HN1L – Hematological and neurological expressed 1-like, Bos taurus

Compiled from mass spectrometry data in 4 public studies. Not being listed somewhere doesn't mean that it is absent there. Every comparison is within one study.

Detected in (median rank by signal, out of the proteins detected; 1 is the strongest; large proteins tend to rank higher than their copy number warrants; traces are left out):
- oocytes | rank 290 of 840 (1 study)
- testis | rank 690 of 4400 (1 study)
- anterior pituitary | rank 1400 of 3800 (1 study)
- cumulus cells | rank 1400 of 2100 (1 study)